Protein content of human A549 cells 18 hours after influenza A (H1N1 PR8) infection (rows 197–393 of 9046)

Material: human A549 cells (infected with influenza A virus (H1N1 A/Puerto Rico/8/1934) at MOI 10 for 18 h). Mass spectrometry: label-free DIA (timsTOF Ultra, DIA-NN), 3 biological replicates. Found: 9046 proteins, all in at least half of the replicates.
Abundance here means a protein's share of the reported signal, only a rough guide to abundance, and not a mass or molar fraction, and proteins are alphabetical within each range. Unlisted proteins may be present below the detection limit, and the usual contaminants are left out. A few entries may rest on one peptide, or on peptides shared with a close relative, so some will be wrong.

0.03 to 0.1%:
ATP-citrate synthase (ACLY) [P53396]
Alpha-actinin-1 (ACTN1) [P12814]
Actin-related protein 2 (ACTR2) [P61160]
Protein AHNAK2 (AHNAK2) [Q8IVF2]
Activator of 90 kDa heat shock protein ATPase homolog 1 (AHSA1) [O95433]
Aldo-keto reductase family 1 member A1 (AKR1A1) [P14550]
Aldo-keto reductase family 1 member C2 (AKR1C2) [P52895]
Aldehyde dehydrogenase, mitochondrial (ALDH2) [P05091]
Acidic leucine-rich nuclear phosphoprotein 32 family member A (ANP32A) [P39687]
Acidic leucine-rich nuclear phosphoprotein 32 family member B (ANP32B) [Q92688]
AP-2 complex subunit beta (AP2B1) [P63010]
Aspartyl/asparaginyl beta-hydroxylase (ASPH) [Q12797]
Bifunctional purine biosynthesis protein ATIC (ATIC) [P31939]
ATP synthase F(1) complex subunit delta, mitochondrial (ATP5F1D) [P30049]
ATP synthase F(0) complex subunit k, mitochondrial (ATP5MK) [Q96IX5]
ATP synthase peripheral stalk subunit d, mitochondrial (ATP5PD) [O75947]
ATP synthase peripheral stalk subunit OSCP, mitochondrial (ATP5PO) [P48047]
B-cell receptor-associated protein 31 (BCAP31) [P51572]
Flavin reductase (NADPH) (BLVRB) [P30043]
Complement component 1 Q subcomponent-binding protein, mitochondrial (C1QBP) [Q07021]
Cullin-associated NEDD8-dissociated protein 1 (CAND1) [Q86VP6]
Adenylyl cyclase-associated protein 1 (CAP1) [Q01518]
Calpain small subunit 1 (CAPNS1) [P04632]
F-actin-capping protein subunit beta (CAPZB) [P47756]
Caveolin-1 (CAV1) [Q03135]
T-complex protein 1 subunit beta (CCT2) [P78371]
T-complex protein 1 subunit gamma (CCT3) [P49368]
T-complex protein 1 subunit epsilon (CCT5) [P48643]
T-complex protein 1 subunit zeta (CCT6A) [P40227]
T-complex protein 1 subunit zeta-2 (CCT6B) [Q92526]
T-complex protein 1 subunit eta (CCT7) [Q99832]
CD44 antigen (CD44) [P16070]
Chloride intracellular channel protein 1 (CLIC1) [O00299]
Clathrin light chain A (CLTA) [P09496]
2',3'-cyclic-nucleotide 3'-phosphodiesterase (CNP) [P09543]
Cytochrome c oxidase subunit 5B, mitochondrial (COX5B) [P10606]
Cytochrome c oxidase subunit 7A2, mitochondrial (COX7A2) [P14406]
Quinone oxidoreductase (CRYZ) [Q08257]
Citrate synthase, mitochondrial (CS) [O75390]
Cystatin-B (CSTB) [P04080]
Cathepsin D (CTSD) [P07339]
Src substrate cortactin (CTTN) [Q14247]
Probable ATP-dependent RNA helicase DDX17 (DDX17) [Q92841]
Spliceosome RNA helicase DDX39B (DDX39B) [Q13838]
ATP-dependent RNA helicase DDX3X (DDX3X) [O00571]
Probable ATP-dependent RNA helicase DDX5 (DDX5) [P17844]
ATP-dependent RNA helicase DHX15 (DHX15) [O43143]
ATP-dependent RNA helicase A (DHX9) [Q08211]
Cytoplasmic dynein 1 heavy chain 1 (DYNC1H1) [Q14204]
Elongation factor 1-beta (EEF1B2) [P24534]
Eukaryotic translation initiation factor 2 subunit 1 (EIF2S1) [P05198]
Eukaryotic translation initiation factor 3 subunit G (EIF3G) [O75821]
Eukaryotic translation initiation factor 4H (EIF4H) [Q15056]
Elongin-C (ELOC) [Q15369]
Epoxide hydrolase 1 (EPHX1) [P07099]
Bifunctional glutamate/proline--tRNA ligase (EPRS1) [P07814]
Enhancer of rudimentary homolog (ERH) [P84090]
Electron transfer flavoprotein subunit alpha, mitochondrial (ETFA) [P13804]
RNA-binding protein EWS (EWSR1) [Q01844]
Fatty acid-binding protein 5 (FABP5) [Q01469]
Fatty acid synthase (FASN) [P49327]
Peptidyl-prolyl cis-trans isomerase FKBP1A (FKBP1A) [P62942]
Peptidyl-prolyl cis-trans isomerase FKBP3 (FKBP3) [Q00688]
Peptidyl-prolyl cis-trans isomerase FKBP4 (FKBP4) [Q02790]
Filamin-B (FLNB) [O75369]
Fascin (FSCN1) [Q16658]
Neutral alpha-glucosidase AB (GANAB) [Q14697]
Rab GDP dissociation inhibitor beta (GDI2) [P50395]
Glutaredoxin-3 (GLRX3) [O76003]
Glutamate dehydrogenase 1, mitochondrial (GLUD1) [P00367]
Glutathione reductase, mitochondrial (GSR) [P00390]
Glutathione S-transferase omega-1 (GSTO1) [P78417]
Histone H2A type 2-B (H2AC21) [Q8IUE6]
Histone H2A.Z (H2AZ1/H2AZ2) [P0C0S5]
Histone H3.1 (H3C1/H3-3A/H3C15) [P68431]
Trifunctional enzyme subunit beta, mitochondrial (HADHB) [P55084]
Hepatoma-derived growth factor (HDGF) [P51858]
Heterogeneous nuclear ribonucleoproteins C1/C2 (HNRNPC) [P07910]
Heterogeneous nuclear ribonucleoprotein D0 (HNRNPD) [Q14103]
Heterogeneous nuclear ribonucleoprotein D-like (HNRNPDL) [O14979]
Heterogeneous nuclear ribonucleoprotein F (HNRNPF) [P52597]
Heterogeneous nuclear ribonucleoprotein L (HNRNPL) [P14866]
Heterogeneous nuclear ribonucleoprotein M (HNRNPM) [P52272]
Heat shock 70 kDa protein 4 (HSPA4) [P34932]
Interferon-induced protein with tetratricopeptide repeats 2 (IFIT2) [P09913]
Interleukin enhancer-binding factor 3 (ILF3) [Q12906]
Inosine-5'-monophosphate dehydrogenase 2 (IMPDH2) [P12268]
Ras GTPase-activating-like protein IQGAP1 (IQGAP1) [P46940]
Kynureninase (KYNU) [Q16719]
Lysosome-associated membrane glycoprotein 2 (LAMP2) [P13473]
LIM and SH3 domain protein 1 (LASP1) [Q14847]
Leucine-rich PPR motif-containing protein, mitochondrial (LRPPRC) [P42704]
Leukotriene A-4 hydrolase (LTA4H) [P09960]
Microtubule-associated protein 4 (MAP4) [P27816]
Microtubule-associated protein RP/EB family member 1 (MAPRE1) [Q15691]
S-adenosylmethionine synthase isoform type-2 (MAT2A) [P31153]
DNA replication licensing factor MCM4 (MCM4) [P33991]
Microsomal glutathione S-transferase 1 (MGST1) [P10620]
Myosin light chain 3 (MYL3) [P08590]
Myosin light polypeptide 6 (MYL6) [P60660]
Neuraminidase (NA) [P03468] from Influenza A virus
Nucleosome assembly protein 1-like 1 (NAP1L1) [P55209]
Nuclear autoantigenic sperm protein (NASP) [P49321]
Nck-associated protein 1 (NCKAP1) [Q9Y2A7]
Obg-like ATPase 1 (OLA1) [Q9NTK5]
Polymerase acidic protein (PA) [P03433] from Influenza A virus
Proliferation-associated protein 2G4 (PA2G4) [Q9UQ80]
RNA-directed RNA polymerase catalytic subunit (PB1) [P03431] from Influenza A virus
Polymerase basic protein 2 (PB2) [P03428] from Influenza A virus
Pterin-4-alpha-carbinolamine dehydratase (PCBD1) [P61457]
Proliferating cell nuclear antigen (PCNA) [P12004]
Phosphatidylethanolamine-binding protein 1 (PEBP1) [P30086]
Plastin-3 (PLS3) [P13797]
Serum paraoxonase/arylesterase 2 (PON2) [Q15165]
Serine/threonine-protein phosphatase 2A 65 kDa regulatory subunit A alpha isoform (PPP2R1A) [P30153]
Thioredoxin-dependent peroxide reductase, mitochondrial (PRDX3) [P30048]
Glucosidase 2 subunit beta (PRKCSH) [P14314]
DNA-dependent protein kinase catalytic subunit (PRKDC) [P78527]
Proteasome subunit alpha type-1 (PSMA1) [P25786]
Proteasome subunit alpha type-7 (PSMA7) [O14818]
Proteasome subunit beta type-3 (PSMB3) [P49720]
26S proteasome regulatory subunit 8 (PSMC5) [P62195]
Proteasome activator complex subunit 1 (PSME1) [Q06323]
Proteasome activator complex subunit 2 (PSME2) [Q9UL46]
Polypyrimidine tract-binding protein 1 (PTBP1) [P26599]
Prostaglandin E synthase 3 (PTGES3) [Q15185]
Prostaglandin reductase 1 (PTGR1) [Q14914]
Parathymosin (PTMS) [P20962]
Ras-related protein Rab-11B (RAB11B) [Q15907]
Ras-related protein Rab-15 (RAB15) [P59190]
Ras-related protein Rab-1A (RAB1A) [P62820]
Ras-related C3 botulinum toxin substrate 1 (RAC1) [P63000]
Ran-specific GTPase-activating protein (RANBP1) [P43487]
Ras-related protein Rap-1A (RAP1A) [P62834]
Histone-binding protein RBBP7 (RBBP7) [Q16576]
RNA-binding motif protein, X chromosome (RBMX) [P38159]
Reticulocalbin-1 (RCN1) [Q15293]
Transforming protein RhoA (RHOA) [P61586]
Large ribosomal subunit protein uL11 (RPL12) [P30050]
Large ribosomal subunit protein uL13 (RPL13A) [P40429]
Large ribosomal subunit protein eL22 (RPL22) [P35268]
Large ribosomal subunit protein uL14 (RPL23) [P62829]
Large ribosomal subunit protein uL24 (RPL26) [P61254]
Large ribosomal subunit protein eL27 (RPL27) [P61353]
Large ribosomal subunit protein eL28 (RPL28) [P46779]
Large ribosomal subunit protein uL3 (RPL3) [P39023]
Large ribosomal subunit protein eL30 (RPL30) [P62888]
Large ribosomal subunit protein uL29 (RPL35) [P42766]
Large ribosomal subunit protein eL33 (RPL35A) [P18077]
Large ribosomal subunit protein uL18 (RPL5) [P46777]
Dolichyl-diphosphooligosaccharide--protein glycosyltransferase subunit 1 (RPN1) [P04843]
Small ribosomal subunit protein uS13 (RPS18) [P62269]
Small ribosomal subunit protein eS24 (RPS24) [P62847]
Small ribosomal subunit protein eS25 (RPS25) [P62851]
Small ribosomal subunit protein eS27 (RPS27) [P42677]
Ribosomal protein eS27-like (RPS27L) [Q71UM5]
Small ribosomal subunit protein eS28 (RPS28) [P62857]
Protein S100-A13 (S100A13) [Q99584]
SUMO-activating enzyme subunit 1 (SAE1) [Q9UBE0]
Protein transport protein Sec61 subunit beta (SEC61B) [P60468]
Serpin H1 (SERPINH1) [P50454]
Solute carrier family 25 member 3 (SLC25A3) [Q00325]
ADP/ATP translocase 1 (SLC25A4) [P12235]
U1 small nuclear ribonucleoprotein 70 kDa (SNRNP70) [P08621]
U2 small nuclear ribonucleoprotein B'' (SNRPB2) [P08579]
Small nuclear ribonucleoprotein Sm D2 (SNRPD2) [P62316]
Small nuclear ribonucleoprotein Sm D3 (SNRPD3) [P62318]
Superoxide dismutase [Cu-Zn] (SOD1) [P00441]
Sequestosome-1 (SQSTM1) [Q13501]
Serine/arginine-rich splicing factor 1 (SRSF1) [Q07955]
Serine/arginine-rich splicing factor 6 (SRSF6) [Q13247]
Serine/arginine-rich splicing factor 7 (SRSF7) [Q16629]
Lupus La protein (SSB) [P05455]
Single-stranded DNA-binding protein, mitochondrial (SSBP1) [Q04837]
Hsc70-interacting protein (ST13) [P50502]
Stathmin (STMN1) [P16949]
Activated RNA polymerase II transcriptional coactivator p15 (SUB1) [P53999]
Small ubiquitin-related modifier 1 (SUMO1) [P63165]
Small ubiquitin-related modifier 2 (SUMO2) [P61956]
TAR DNA-binding protein 43 (TARDBP) [Q13148]
Tubulin-folding cofactor B (TBCB) [Q99426]
T-complex protein 1 subunit alpha (TCP1) [P17987]
Transmembrane emp24 domain-containing protein 10 (TMED10) [P49755]
Tropomyosin alpha-3 chain (TPM3) [P06753]
Translationally-controlled tumor protein (TPT1) [P13693]
Heat shock protein 75 kDa, mitochondrial (TRAP1) [Q12931]
Tubulin beta-6 chain (TUBB6) [Q9BUF5]
Elongation factor Tu, mitochondrial (TUFM) [P49411]
Thioredoxin domain-containing protein 17 (TXNDC17) [Q9BRA2]
SUMO-activating enzyme subunit 2 (UBA2) [Q9UBT2]
Ubiquitin-conjugating enzyme E2 N (UBE2N) [P61088]
Synaptic vesicle membrane protein VAT-1 homolog (VAT1) [Q99536]
Vinculin (VCL) [P18206]
Tryptophan--tRNA ligase, cytoplasmic (WARS1) [P23381]
WD repeat-containing protein 1 (WDR1) [O75083]
X-ray repair cross-complementing protein 5 (XRCC5) [P13010]
14-3-3 protein theta (YWHAQ) [P27348]